MSMEG_1517, Spfh domain/band 7 family protein, putative in Mycolicibacterium smegmatis

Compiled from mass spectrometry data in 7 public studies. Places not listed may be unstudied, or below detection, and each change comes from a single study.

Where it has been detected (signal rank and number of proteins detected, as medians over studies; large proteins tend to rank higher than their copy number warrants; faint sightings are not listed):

cultured cells — #430 of 2800 (7 studies, 170 to 1600)

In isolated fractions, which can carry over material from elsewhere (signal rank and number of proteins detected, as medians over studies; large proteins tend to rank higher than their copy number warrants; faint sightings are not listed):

cultured cells, ribosomes — #470 of 3100 (1 study)

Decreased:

altRP complement vs ΔaltRP mutant, both zinc-limited [Mycolicibacterium smegmatis mc2155 altRP deletion mutant complemented with altRP in trans cultures vs Mycolicibacterium smegmatis mc2155 altRP operon deletion mutant cultures]: 5.5-fold (n=3)